**LOC107924270 Probable mitochondrial-processing peptidase subunit beta, mitochondrial, Gossypium hirsutum**

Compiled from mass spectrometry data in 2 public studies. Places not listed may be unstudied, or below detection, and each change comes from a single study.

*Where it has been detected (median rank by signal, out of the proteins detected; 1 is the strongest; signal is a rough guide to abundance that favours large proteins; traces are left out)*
pollen, tetrad stage	no. 33 of 4400 (1 study)
anther	no. 92 of 3100 (1 study)
pollen, uninucleate microspore stage	no. 130 of 4400 (1 study)
pollen, binucleate microspore stage	no. 210 of 4500 (1 study)
leaf	no. 170 of 3000 (1 study)
mature pollen	no. 290 of 4400 (1 study)
pollen	no. 470 of 810 (1 study)